guaA, GMP synthase [glutamine-hydrolyzing] in Streptomyces coelicolor [Q9L0H2]

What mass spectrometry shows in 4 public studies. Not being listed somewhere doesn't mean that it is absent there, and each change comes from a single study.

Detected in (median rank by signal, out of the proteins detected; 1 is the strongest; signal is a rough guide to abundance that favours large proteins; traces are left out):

• cultured cells	#490 of 1900 (4 studies, 160 to 1100)

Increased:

• strain 2H1I vs wild type, in Streptomyces coelicolor colonies grown on SFM agar: 1.7× (n=3)
• strain 8H1B vs wild type, in Streptomyces coelicolor colonies grown on SFM agar: 1.5× (n=3)
• strain 9H1A vs wild type, in Streptomyces coelicolor colonies grown on SFM agar: 1.9× (n=3)
• strain 9H1B vs wild type, in Streptomyces coelicolor colonies grown on SFM agar: 1.5× (n=3)